Title: Rattus norvegicus Mindy3 (Ubiquitin carboxyl-terminal hydrolase MINDY)

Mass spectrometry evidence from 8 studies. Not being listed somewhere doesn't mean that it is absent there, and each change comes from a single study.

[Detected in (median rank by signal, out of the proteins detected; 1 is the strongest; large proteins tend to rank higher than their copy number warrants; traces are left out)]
- testis	#1900 of 5600 (1 study)
- urine	#1200 of 1900 (1 study)
- kidney	#3500 of 6500 (2 studies, 3100 to 3900)
- trigeminal ganglion	#3000 of 4800 (1 study)
- liver	#3500 of 5900 (2 studies, 2700 to 4300)
- spinal cord	#4300 of 7100 (1 study)
- frontal cortex	#4700 of 6700 (1 study)
- INS-1E cells	#6000 of 10000 (1 study)

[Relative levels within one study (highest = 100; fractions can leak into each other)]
- testis 100, kidney 43, lung 23
- fractions of INS-1E cells: cytoplasm 100, whole 36

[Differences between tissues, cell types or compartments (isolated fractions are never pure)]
- cytoplasm vs total lysate, in Rattus norvegicus INS-1E cells: 2x higher (n=3)
- testis vs kidney, in Rattus norvegicus: 2.4x higher (n=4)